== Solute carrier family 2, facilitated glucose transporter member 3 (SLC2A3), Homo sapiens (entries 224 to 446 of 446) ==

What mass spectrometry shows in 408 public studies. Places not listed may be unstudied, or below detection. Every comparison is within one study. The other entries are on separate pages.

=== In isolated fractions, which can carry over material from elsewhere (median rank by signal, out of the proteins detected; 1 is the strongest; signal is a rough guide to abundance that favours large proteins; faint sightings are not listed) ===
• AMO-1 cells, cell surface  #98 of 3400 (1 study)
• HT-1197 cells, amyloid fraction  #79 of 1500 (1 study)
• A549 cells, early endosomes (Homo sapiens with Influenza A virus)  #220 of 7400 (1 study)
• 16HBE14o- cells, extracellular vesicles  #100 of 1200 (1 study)
• blood plasma, extracellular vesicles  #140 of 2000 (4 studies, 59 to 340)
• MDA-MB-231 cells, cell surface  #42 of 170 (1 study)
• MRC-5 cells, membranes  #180 of 2800 (1 study)
• HF-TERT fibroblasts, cell surface (Homo sapiens with human cytomegalovirus)  #150 of 1700 (1 study)
• brain white matter, myelin  #250 of 4600 (1 study)
• C91/PL cells, virions (Homo sapiens with Human T-lymphotropic virus 1)  #170 of 2100 (1 study)
• MT-2 cells, extracellular vesicles (Homo sapiens with human T-lymphotropic virus 1)  #90 of 570 (1 study)
• A549 cells, late endosomes (Homo sapiens with Influenza A virus)  #330 of 7200 (1 study)
• HFFF-TERT fibroblasts, cell surface  #170 of 1900 (2 studies, 160 to 180)
• SUP-B15 cells, cell surface  #190 of 2300 (1 study)
• amniotic fluid, extracellular vesicles  #290 of 4100 (2 studies, 35 to 540)
• TOM-1 cells, cell surface  #220 of 2300 (1 study)
• B cells, cell surface (Homo sapiens with Human gammaherpesvirus 4)  #93 of 410 (1 study)
• B cells, cell surface  #92 of 380 (1 study)
• NCCIT cells, membranes  #290 of 3400 (1 study)
• brain, extracellular vesicles  #250 of 2400 (2 studies)
• SEM cells, cell surface  #250 of 2400 (1 study)
• myoblasts, membranes  #300 of 3000 (1 study)
• OVCAR-8 cells, cell surface  #210 of 1300 (1 study)
• CD4+ T cells, cell surface  #120 of 420 (1 study)
• trophectoderm stem cells, extracellular vesicles  #340 of 2300 (1 study)
• saliva, extracellular vesicles  #240 of 1100 (1 study)
• PLB-985 cells, extracellular vesicles  #280 of 1500 (1 study)
• PLB-985 cells, extracellular vesicles (Homo sapiens with Aspergillus fumigatus)  #290 of 1500 (1 study)
• LAPC-4 cells, extracellular vesicles  #570 of 5600 (1 study)
• Caco-2 cells, culture medium  #370 of 2000 (1 study)
• BV-173 cells, cell surface  #440 of 2500 (1 study)
• KOPN-8 cells, cell surface  #410 of 2100 (1 study)
• EBV B lymphoblastoid cells, cell surface  #470 of 2700 (1 study)
• white matter, extracellular vesicles  #550 of 3500 (1 study)
• K562 cells, mitochondria  #610 of 3100 (1 study)
• neuroblastoma xenograft, plasma membrane  #730 of 4400 (1 study)
• vascular smooth muscle cells, extracellular vesicles  #690 of 3900 (1 study)
• N/TERT keratinocytes, cell surface  #600 of 2800 (1 study)
• Ewing sarcoma xenograft tumors, plasma membrane (Homo sapiens with Mus musculus)  #480 of 1800 (1 study)
• middle frontal gyrus, membranes  #480 of 1700 (1 study)
• Jurkat cells, extracellular vesicles  #830 of 3600 (1 study)
• rhabdomyosarcoma cells, membranes  #960 of 4500 (1 study)
• U2OS cells, mitochondria-enriched membranes  #900 of 3900 (1 study)
• PNT2 cells, membranes  #800 of 3000 (1 study)
• angular gyrus, sarkosyl-insoluble fraction  #1500 of 7500 (1 study)
• spinal cord, synaptoneurosomes  #1400 of 5500 (1 study)
• glioblastoma cells, mitochondria-associated membranes  #2200 of 7500 (1 study)
• engineered vascular tissue, soluble extract  #2300 of 8100 (1 study)

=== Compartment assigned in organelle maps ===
• plasma membrane  U2OS cells, MRC-5 cells, HFFF2 cells, fibroblasts, U251 cells, iNeurons

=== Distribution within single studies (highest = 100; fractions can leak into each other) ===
• hCMEC/D3 cells plasma membrane 100, HBMEC/ciB cells plasma membrane 56, hCMEC/D3 cells crude membranes 52, HBMEC/ciB cells crude membranes 33
• Kupffer cells 100, hepatic stellate cells 32, liver sinusoidal endothelial cells 4
• TOM-1 cells cell surface 100, SUP-B15 cells cell surface 94, SEM cells cell surface 68, BV-173 cells cell surface 46, down to RS4;11 cells cell surface 8
• A375 cells 100, SK-MEL-3 cells 95, SH-4 cells 76, SK-MEL-1 cells 72, down to G-361 cells 34
• TALL-104 cells 100, CCRF-HSB-2 cells 57, MOLT-16 cells 31, COG-LL-355h cells 29, down to TANOUE cells 4
• Caco-2 cells membranes 100, PNT2 cells membranes 2
• induced pluripotent stem cells 100, iPSC-derived endothelial cells 10, HUVEC 5
• fractions of trophectoderm stem cells: extracellular vesicles 100, nanovesicles 14, whole 7
• stromal vascular fraction 100, white adipose tissue 35, adipocytes 9
• HuH-6 cells 100, HepG2 cells 6, SNU-182 cells 5, PLC/PRF/5 cells 3, down to Hep3B cells 1
• Huh-6 cells 100, HepG2 cells 6, SNU-182 cells 5, PLC/PRF/5 cells 3, down to Hep3B cells 1
• NCI-H23 cells culture medium 100, NCI-H1975 cells culture medium 7
• A2780 cells 100, CaOV3 cells 95, OVSAHO cells 48, JHOC-5 cells 37, down to IGROV1 cells 36
• fractions of neural stem cells: nucleus 100, whole 67, cytosol 37
• K562 cells 100, MOLM-16 cells 80, NOMO-1 cells 27
• fractions of MDA-MB-231 cells: large extracellular vesicles 100, small extracellular vesicles 50, blebbisomes 36, motile vesicles 32

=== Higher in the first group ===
• CR-1-31-B (10 nM, 36 h) vs DMSO — human A375 melanoma cells — 2-fold (n=4)
• PRDX6 knockdown vs control siRNA, both with 4 Gy ionizing radiation — human A549 lung carcinoma cells — quantified only in PRDX6 KD + radiation (n=3)
• doxycycline-induced EWSR1-FLI1 knockdown vs untreated — human A673 Ewing sarcoma cells with doxycycline-inducible EWSR1-FLI1 shRNA — 2.1-fold (n=3)
• TGS1 knockdown vs control shRNA — human acute myeloid leukaemia cells — 2-fold (n=3)
• term vs second trimester gestation — extracellular vesicles isolated from human amniotic fluid — 1.7-fold (n=6)
• ARDS vs healthy control — sorted CD14++CD16- classical blood monocytes of adults — 3.9-fold (n=4)
• interferon gamma vs untreated — cultured human brain endothelial cells — 1.7-fold (n=3)
• tazemetostat vs DMSO, wild-type HIV-1 infection — human CD4+ T cells infected in vitro with wild-type HIV-1 — 1.8-fold (n=6)
• TWS119 (7 µmol/L) vs DMSO — chronically stimulated human primary CD8+ T cells expanded in culture — 1.6-fold (n=3)
• 3 µM Compound X (18 h) vs DMSO vehicle — primary human intrahepatic cholangiocytes grown in culture — 2.1-fold (n=3)
• Torin plus ATR inhibitor vs Torin alone — cultured human cells (FamC set) — 2.1-fold (n=4)
• Torin vs DMSO — cultured human cells (FamB set) — 1.4-fold (n=4)
• Torin plus ATR inhibitor vs Torin alone — cultured human cells (FamB set) — 2.4-fold (n=4)
• STM METTL3 inhibitor vs DMSO — cultured human cells — 1.4-fold (n=4)
• LIN28B siRNA vs non-targeting control siRNA — human Daoy medulloblastoma cells — 1.7-fold (n=3)
• 5 µM FRB44 vs untreated — patient-derived GNS166 glioma stem cells cultured as adherent neural stem cell cultures — 3.1-fold (n=4)
• 5 µM FRB56 vs untreated — patient-derived GNS166 glioma stem cells cultured as adherent neural stem cell cultures — 3.6-fold (n=4)
• BRG1 knockout after 8 months vs early time point — human HCT116 colorectal cancer cells — 4-fold (n=2)
• COX6B1 knockout vs wild type — human HEK293 cells — 7-fold (n=3)
• ATP5F1B knockout vs wild type — human HEK293 cells — 4.2-fold (n=3)
• SDHA knockout vs control — human HEK293 cells — 2.5-fold (n=3)
• hypoxia (1% O2, 1 week) vs normoxia (21% O2) — human HEK293 wild-type cells — 2.1-fold (n=3)
• day 12 of hepatogenic differentiation vs day 0 undifferentiated — human induced pluripotent stem cells undergoing hepatogenic differentiation — 4.3-fold (n=4)
• day 12 of HC3X differentiation vs day 0 undifferentiated — human induced pluripotent stem cells undergoing hepatogenic differentiation — 4.4-fold (n=4)
• day 20 of HC3X differentiation vs day 0 undifferentiated — human induced pluripotent stem cells undergoing hepatogenic differentiation — 2-fold (n=4)
• HNF4A DNA-binding domain deletion vs wild type, at day 16 — immature hepatocytes (day 16 of differentiation) derived from human embryonic stem cells — 3.5-fold (n=4)
• vaccinia virus 4 h vs 18 h mock — human HFFF-TERT fibroblasts — 1.3-fold (n=3)
• vaccinia virus 6 h vs 18 h mock — human HFFF-TERT fibroblasts — 1.4-fold (n=3)
• vaccinia virus 8 h vs 18 h mock — human HFFF-TERT fibroblasts — 1.5-fold (n=3)
• vaccinia virus 12 h vs 18 h mock — human HFFF-TERT fibroblasts — 1.3-fold (n=3); this study has 2 more such comparisons
• vaccinia virus infection (18 h) vs mock — human HFFF-TERT fibroblasts, cell-surface glycoprotein enrichment — 1.6-fold (n=2)
• venetoclax-azacitidine resistant subline vs parental — human HL-60 acute myeloid leukemia cells — 1.9-fold (n=4)
• Torin2 (24 h) vs DMSO — human HMC3 microglial cells — 1.9-fold (n=3)
• RSL3 vs vehicle (DMSO) — human HT-1080 fibrosarcoma cells — 2.5-fold (n=3)
• Inflachromene (5 days) vs untreated — proliferative early-passage human IMR90 lung fibroblasts — 1.8-fold (n=3)
• induced hepatocytes vs iPSCs, both control — induced hepatocytes differentiated from human iPSCs in culture vs human induced pluripotent stem cells — 3.9-fold (n=5)
• iPSC 201B7 vs parental dermal fibroblasts — human induced pluripotent stem cells 201B7 vs human dermal fibroblasts HDF1388 in culture — quantified only in iPSC (n=3)
• aneurysm tissue without thrombus vs control aorta — infrarenal abdominal aorta tissue from human adults — 20-fold (n=5)
• day 17 of differentiation vs day 0 — human induced pluripotent stem cells differentiated into keratinocytes in culture — 5.8-fold (n=5)
• LPS (24 h) vs unstimulated — human iPSC-derived macrophages (KOLF2 line) differentiated in culture — 5.1-fold (n=3)
• day 4 of differentiation vs day 0 iPSCs — human Ff-I01 iPSCs differentiated into hepatocyte-like cells in 2D culture — 14-fold (n=2)
• day 7 of differentiation vs day 0 iPSCs — human Ff-I01 iPSCs differentiated into hepatocyte-like cells in 2D culture — 9.9-fold (n=3)
• day 9 of differentiation vs day 0 iPSCs — human Ff-I01 iPSCs differentiated into hepatocyte-like cells in 2D culture — 15-fold (n=3)
• day 11 of differentiation vs day 0 iPSCs — human Ff-I01 iPSCs differentiated into hepatocyte-like cells in 2D culture — 24-fold (n=3); this study has 3 more such comparisons
• pitavastatin (24 h) vs DMSO, in BRAF-inhibitor resistant cells — human K029A melanoma cells — 1.3-fold (n=3)
• MYLIP knockdown vs non-targeting control — lysosomes isolated by Lyso-IP from human K562 CRISPRi cells (total lysosomal extract) — 1.4-fold (n=3)
• ATP6V1E1 knockdown vs non-targeting control — lysosomes isolated by Lyso-IP from human K562 CRISPRi cells (total lysosomal extract) — 2.2-fold (n=3)
• hypoxia (1% O2, 48 h) vs normoxia at day 20 — iPSC-derived kidney organoids at day 20 of differentiation — 4.9-fold (n=4)
• day 15 of differentiation vs day 0, wild type — human LUHMES cells differentiated towards neurons in culture — quantified only in WT day 15 (n=3)
• TGF-β1 vs untreated — human LX-2 hepatic stellate cell line lysates — 2.1-fold (n=6)
• doxycycline-induced expanded PABPN1 (Ala16) vs vehicle — cytosolic fraction of human MB135 myoblasts with inducible PABPN1 Ala16 — 3.4-fold (n=3)
• PLXNB2 siRNA knockdown vs control siRNA, both as clusters — human MDA-MB-231 breast cancer cells — 2.5-fold (n=3)
• palbociclib (7 days) vs DMSO, in serum-containing medium — human MDA-MB-231 breast cancer cells — 2.9-fold (n=2)
• palbociclib (7 days) vs DMSO, serum-free medium for the last 24 h — human MDA-MB-231 breast cancer cells — 2.1-fold (n=3)
• JPH203 plus MK-2206 vs JPH203 alone — human MIA PaCa-2 pancreatic cancer cells — 1.6-fold (n=3)
• metformin vs no metformin, both with IFN-gamma — human monocyte-derived macrophages — 2.8-fold (n=8)
• IFN-γ (24 h) vs no IFN-γ, both with negative control siRNA — human NCI-H1944 lung adenocarcinoma cells — 1.6-fold (n=3)
• IFN-γ (48 h) vs no IFN-γ, both with negative control siRNA — human NCI-H1944 lung adenocarcinoma cells — 2.7-fold (n=3)
• 500 nM brequinar (7 days) vs DMSO — human PaTu-8902 pancreatic cancer cells — 4.7-fold (n=3)
• 5 uM brequinar (7 days) vs DMSO — human PaTu-8902 pancreatic cancer cells — 5.6-fold (n=3)
• hypoxia (1% O2, 24 h) vs normoxia (20% O2, 24 h) — primary proximal tubular epithelial cells cultured from human kidney — 1.5-fold (n=3)
• doxycycline-induced EWSR1-FLI1 knockdown vs untreated — human RD-ES Ewing sarcoma cells with doxycycline-inducible EWSR1-FLI1 shRNA — 3.3-fold (n=3)
• palbociclib 6 days vs 2 days — human RPE1 cells arrested in G1 with palbociclib — 1.5-fold (n=3)
• CTCF degradation by IAA (48 h) vs untreated — human SEM B-cell acute lymphoblastic leukemia cells carrying an auxin-inducible degron on CTCF — 1.5-fold (n=3)
• 10 µM TBBPA vs DMSO (8 days) — in vitro differentiated human SGBS adipocytes — 3.4-fold (n=4)
• 10 µM TCBPA vs DMSO (8 days) — in vitro differentiated human SGBS adipocytes — 1.6-fold (n=4)
• 2 days after wounding vs 1 day after wounding — full-thickness skin biopsies from leg wounds of healthy older adults — 4.4-fold (n=14)
• 7 days after wounding vs 1 day after wounding — full-thickness skin biopsies from leg wounds of healthy older adults — 2.7-fold (n=14)
• periprosthetic joint infection vs non-infectious arthroplasty failure — sonicate fluid from arthroplasty components removed at revision surgery from people — 5.8-fold (n=24)
• DOT1L inhibitor plus EZH2 inhibitor vs DMSO — human SU-DHL-6 diffuse large B cell lymphoma cells — 2-fold (n=4)
• hypoxia vs normoxia, both at pH 7.4 — human SW1222 colorectal cancer cells — quantified only in hypoxia pH 7.4 (n=3)
• oxaliplatin vs untreated, both with OGT knockdown — human SW620 colorectal cancer cells — 2.6-fold (n=3)
• chronic vs acute stimulation at day 6 — in vitro stimulated primary human T cells — 1.7-fold (n=3)
• MVA infection (12 h) vs mock-infected (12 h) — PMA-differentiated human THP-1 macrophages — 1.5-fold (n=2)
• PMA-differentiated M0 macrophages vs undifferentiated THP-1 monocytes — PMA-differentiated human THP-1 macrophages vs human THP-1 cells — 4-fold (n=3)
• chloroquine vs untreated — small extracellular vesicles from human triple-negative breast cancer cells — 1.5-fold (n=3)
• prostratin vs untreated — human U1 promonocytic cells latently infected with HIV-1 — 1.4-fold (n=3)
• DON vs untreated — human U1 promonocytic cells latently infected with HIV-1 — 1.4-fold (n=3)
• DON plus prostratin vs untreated — human U1 promonocytic cells latently infected with HIV-1 — 1.3-fold (n=3)
• temozolomide for 6 days vs untreated — human U251 glioblastoma cells under continuous temozolomide treatment — 1.7-fold (n=5)
• temozolomide for 10 days vs untreated — human U251 glioblastoma cells under continuous temozolomide treatment — 1.8-fold (n=5)
• Nutlin-3a (24 h) vs DMSO, in parental cells — human U2OS osteosarcoma cells — 1.5-fold (n=10)
• Nutlin-3a (24 h) vs DMSO, in RFX7 knock-out cells — human U2OS osteosarcoma cells — 1.6-fold (n=10)
• DON vs untreated — human U937 promonocytic cells — 1.3-fold (n=3)
• laminar vs oscillatory shear stress — human umbilical vein endothelial cells (HUVEC) cultured under flow or static conditions — 2.6-fold (n=4)
• reconditioning with whole blood vs decellularized — tissue-engineered human veins — 5.5-fold (n=15)

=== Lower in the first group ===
• IFNα2a vs untreated — cell surface-enriched proteins from primary human CD14+ monocytes cultured overnight — 1.6-fold (n=5)
• 14 days of differentiation (PBS) vs undifferentiated — human neural stem cells differentiated in culture for 14 days vs human neural stem cells in culture — 5.5-fold (n=3)
• rosiglitazone vs solvent control — adipocytes differentiated in culture from stromal vascular fraction cells of human subcutaneous adipose tissue — 2-fold (n=7)
• YRDC knockdown vs control knockdown, both in high threonine medium — human GSC456 glioblastoma stem cells — 1.4-fold (n=4)
• gefitinib-resistant HCC827/GR vs parental HCC827 — human HCC827 lung adenocarcinoma cells — quantified only in HCC827 parental (n=3)
• miR-34a vs negative control siRNA — human HEK293T cells — 1.4-fold (n=5)
• MARCHF6 knockout vs non-targeting control — human HEK293T cells — 1.4-fold (n=3)
• NCGC-6782 (1 µM, 24 h) vs DMSO — human HT-1080 cells — 1.9-fold (n=4)
• CAVIN1 knockdown vs non-targeting control siRNA — human HT-29 colorectal adenocarcinoma cells — 2.7-fold (n=6)
• Ngn2-induced neurons (18 days) vs hiPSCs — human hiPSC-derived Ngn2-induced neurons vs human hiPSCs — 5.4-fold (n=2)
• day 2 vs day 0 of neuronal differentiation — H9 human embryonic stem cells differentiating into induced neurons by NGN2 induction — 1.4-fold (n=2)
• day 4 vs day 0 of neuronal differentiation — H9 human embryonic stem cells differentiating into induced neurons by NGN2 induction — 7.1-fold (n=2)
• day 6 vs day 0 of neuronal differentiation — H9 human embryonic stem cells differentiating into induced neurons by NGN2 induction — 11-fold (n=2)
• day 8 vs day 0 of neuronal differentiation — H9 human embryonic stem cells differentiating into induced neurons by NGN2 induction — 8.5-fold (n=2); this study has 2 more such comparisons
• 9 days of differentiation vs undifferentiated iPSCs — human iPSC-derived NGN2-induced glial-free excitatory neurons (igNeurons) differentiated from iPSCs — 2.1-fold (n=3)
• day 7 of neuronal induction vs undifferentiated iPSCs — human iPSC-derived cells carrying doxycycline-inducible NGN2, cultured feeder-free — 1.8-fold (n=3)
• day 14 of neuronal induction vs undifferentiated iPSCs — human iPSC-derived cells carrying doxycycline-inducible NGN2, cultured feeder-free — 1.7-fold (n=3)
• day 60 vs day 5 of maturation, cTnC D65A mutant — human iPSC-derived cardiomyocytes — 12-fold (n=3)
• iPSC-derived endothelial cells (day 21) vs undifferentiated iPSCs — human iPSC-derived endothelial cells vs human induced pluripotent stem cells — 10-fold (n=3)
• passage 0 vs day 17 of differentiation — human induced pluripotent stem cells differentiated into keratinocytes in culture — 9.2-fold (n=5)
• day 3 of neuronal differentiation vs undifferentiated iPSCs — human KOLF2.1J iPSCs differentiated into neurons in culture — 2-fold (n=5)
• day 7 of neuronal differentiation vs undifferentiated iPSCs — human KOLF2.1J iPSCs differentiated into neurons in culture — 2.2-fold (n=5)
• day 10 of neuronal differentiation vs undifferentiated iPSCs — human KOLF2.1J iPSCs differentiated into neurons in culture — 2.3-fold (n=5)
• day 14 of neuronal differentiation vs undifferentiated iPSCs — human KOLF2.1J iPSCs differentiated into neurons in culture — 2.4-fold (n=5); this study has 2 more such comparisons
• day 3 vs day 0 of doxycycline-induced NGN3 differentiation — human NGN3-inducible iPSC-derived neurons (NGN3m line) differentiated in culture — 2.1-fold (n=3)
• day 5 vs day 0 of doxycycline-induced NGN3 differentiation — human NGN3-inducible iPSC-derived neurons (NGN3m line) differentiated in culture — 1.7-fold (n=3)
• imatinib vs untreated in K562 — human K562 chronic myeloid leukemia cells and their imatinib-resistant derivative ImR — 1.8-fold (n=4)
• LIN28A shRNA knockdown vs scrambled shRNA — human imatinib-resistant ImR K562 cells transduced with shRNA — 2.8-fold (n=3)
• PUM2 siRNA vs non-targeting siRNA — human KGN granulosa tumor cells — 2.1-fold (n=3)
• differentiation day 4 (96 h) vs proliferating myoblasts (day -1) — immortalized human KM155C25 skeletal muscle satellite cells — 1.4-fold (n=3)
• hepatocellular carcinoma vs intrahepatic cholangiocarcinoma on normal liver — fresh-frozen tumour tissue from patients with liver or bile duct cancers — 7.5-fold (n=6)
• crenolanib plus HPI-1 combination vs DMSO control — human MOLM-14 acute myeloid leukemia cells — 1.3-fold (n=3)
• day 10 vs day 1 of differentiation, without IGF1 — primary human myotubes differentiated in culture from skeletal muscle myoblasts in serum-free medium — 1.6-fold (n=4)
• day 10 vs day 1 of differentiation, with IGF1 — primary human myotubes differentiated in culture from skeletal muscle myoblasts in serum-free medium — 2-fold (n=4)
• day 59 duct-like organoids vs day 13 pancreatic progenitors — pancreatic cells differentiated in vitro from human embryonic stem cell line HUES8 — 7-fold (n=3)
• late-stage vs early-stage model — bioprinted 3D vascularized placenta barrier tissue models made from primary human trophoblasts and stroma cells — 1.8-fold (n=3)
• 48 h after enzymatic dissociation vs undissociated monolayer — human induced pluripotent stem cell-derived retinal pigment epithelium monolayers — 1.6-fold (n=3)
• 10 µM TBBPS vs DMSO (8 days) — in vitro differentiated human SGBS adipocytes — 1.9-fold (n=4)
• 10 µM TCBPS vs DMSO (8 days) — in vitro differentiated human SGBS adipocytes — 1.9-fold (n=4)
• SW620 vs SW480 cells — human SW620 colorectal adenocarcinoma cells vs human SW480 colorectal adenocarcinoma cells — 3.9-fold (n=3)

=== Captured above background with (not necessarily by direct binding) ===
• anti-G9a pull-down vs control IgG pull-down — immunoprecipitates from human induced pluripotent stem cells — quantified only in G9a IP (n=3, technical repeats)
• endocytosed biotinylated capture vs control capture, hypoxia — streptavidin pull-downs from patient-derived glioblastoma culture U3017MG — 13-fold (n=3)
• surface-biotinylated capture vs control capture, hypoxia — streptavidin pull-downs from human U87MG glioma cells — 6.5-fold (n=3)
• endocytosed biotinylated capture vs control capture, hypoxia — streptavidin pull-downs from human U87MG glioma cells — 9.7-fold (n=3)

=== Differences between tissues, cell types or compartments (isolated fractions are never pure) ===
• primary adipocytes vs stromal vascular fraction — Homo sapiens — 8.3-fold lower (n=7)
• membrane/organelle fraction vs cytosol, resting cells — Homo sapiens CD4+ T cells — 3.7-fold higher (n=3)
• isolated cerebral vessels vs bulk cortical tissue — cortical brain tissue of healthy adult humans — 2-fold lower (n=4)
• fibroblasts vs embryonic stem cells — Homo sapiens — 8.4-fold lower (n=3)
• plasma membrane vs crude membrane in HBMEC/ciB cells — Homo sapiens HBMEC/ciB cells — 1.7-fold higher (n=3)
• HBMEC/ciB vs hCMEC/D3 plasma membrane — Homo sapiens plasma membrane — 1.8-fold lower (n=3)
• plasma membrane vs crude membrane in hCMEC/D3 cells — Homo sapiens hCMEC/D3 cells — 1.8-fold higher (n=3)
• immortalized HCMEC/D3 cells vs primary HBMVEC — Homo sapiens — 2.2-fold lower (n=3)
• hepatic stellate cells vs hepatocytes — Homo sapiens — quantified only in Stellate cells (n=3)
• HepG2 cells vs PH5CH hepatocytes — Homo sapiens — 54-fold higher (n=3)
• HLE cells vs PH5CH hepatocytes — Homo sapiens — 3.5-fold higher (n=3)
• HUVECs vs iPSCs — Homo sapiens — 20-fold lower (n=3)
• monocytes vs CD8+ T cells — Homo sapiens — 3.2-fold higher (n=4)
• nucleus vs cytosol — human neural stem cells — 2.6-fold higher (n=4)
• RS4;11 B-ALL cells vs EBV B lymphoblastoid cells — Homo sapiens cell surface — 3.9-fold lower (n=3)
• small extracellular vesicles vs cell lysate — human SW480 colorectal cancer cells — quantified only in SW480 sEV (n=3)
• large extracellular vesicles vs cell lysate — human SW480 colorectal cancer cells — quantified only in SW480 lEV (n=3)
• small membrane-bound remnants vs cell lysate — human SW480 colorectal cancer cells — quantified only in SW480 sMB-R (n=3)
• small extracellular vesicles vs cell lysate — human SW620 colorectal cancer cells — 52-fold higher (n=3)
• large extracellular vesicles vs cell lysate — human SW620 colorectal cancer cells — 28-fold higher (n=3)
• small membrane-bound remnants vs cell lysate — human SW620 colorectal cancer cells — 11-fold higher (n=3)
• extracellular vesicles vs whole cell lysate — Homo sapiens trophectoderm stem cells — 15-fold higher (n=6)

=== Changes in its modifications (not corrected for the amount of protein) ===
• S485 phosphorylation (P11169): CRP-XL (10 µg/ml, 5 min) vs resting — washed blood platelets from healthy adult volunteers — 1.5-fold higher (n=5)
• S485 phosphorylation (P11169): 10% serum (10 min) vs untreated — human cardiac myocytes (HCM) in culture — 1.8-fold higher (n=4)
• S485 phosphorylation (P11169): PIM3 overexpression vs control — human liver cancer cells — 3.2-fold higher (n=3)
• S485 phosphorylation (P11169): DYRK1B-SFB overexpression (doxycycline, 36 h) vs DYRK1B control line — human RPE1 epithelial cells — 7-fold higher (n=2)
• S485 phosphorylation (P11169): SCF (30 min) vs untreated — human skin-derived mast cells cultured from skin — 2.9-fold higher (n=3)
• S485 phosphorylation (P11169): SCF (30 min) vs untreated — human skin-derived mast cells cultured from foreskin tissue — 2.9-fold higher (n=3)